XP_020948034.1, pregnancy zone protein in Sus scrofa

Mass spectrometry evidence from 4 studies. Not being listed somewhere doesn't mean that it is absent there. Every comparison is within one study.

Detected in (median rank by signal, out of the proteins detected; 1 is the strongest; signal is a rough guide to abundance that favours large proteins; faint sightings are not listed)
* mandibular alveolar bone — rank 71 of 400 (1 study)
* maxillary alveolar bone — rank 89 of 430 (1 study)
* heart — rank 370 of 1300 (2 studies, 350 to 390)
* skeletal muscle — rank 470 of 1800 (2 studies, 360 to 580)
* skeletal muscle (upper arm) — rank 550 of 1600 (1 study)
* skeletal muscle (thigh) — rank 590 of 1700 (1 study)
* triceps brachii muscle — rank 470 of 950 (1 study)
* muscle satellite cells — rank 1400 of 2700 (1 study)